Eif2ak4 eIF-2-alpha kinase GCN2 in Rattus norvegicus [D4A7V9]

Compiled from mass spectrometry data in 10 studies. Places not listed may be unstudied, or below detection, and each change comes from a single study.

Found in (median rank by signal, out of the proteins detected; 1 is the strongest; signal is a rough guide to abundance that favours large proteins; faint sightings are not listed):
- testis — rank 1600 of 2800 (1 study)
- INS-1E cells — rank 3400 of 10000 (1 study)
- neurointermediate lobe of pituitary — rank 3000 of 7400 (2 studies, 2900 to 3000)
- frontal cortex — rank 2500 of 4800 (1 study)
- heart primordium — rank 3400 of 7200 (1 study)
- spinal cord — rank 3200 of 6200 (3 studies, 390 to 3800)
- primitive heart tube — rank 3800 of 7100 (1 study)
- cultured neuronal cells — rank 3900 of 6300 (1 study)

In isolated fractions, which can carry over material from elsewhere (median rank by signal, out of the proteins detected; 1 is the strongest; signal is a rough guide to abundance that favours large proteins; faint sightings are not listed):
- INS-1E cells, membranes — rank 2000 of 9300 (1 study)

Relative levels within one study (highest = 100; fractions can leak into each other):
- fractions of INS-1E cells: membranes 100, whole 49, cytoplasm 38, nucleus 21

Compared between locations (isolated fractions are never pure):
- cytoplasm vs total lysate — Rattus norvegicus INS-1E cells — 1.7x lower (n=3)
- membrane fraction vs total lysate — Rattus norvegicus INS-1E cells — 1.6x higher (n=3)
- nucleus vs total lysate — Rattus norvegicus INS-1E cells — 2.4x lower (n=3)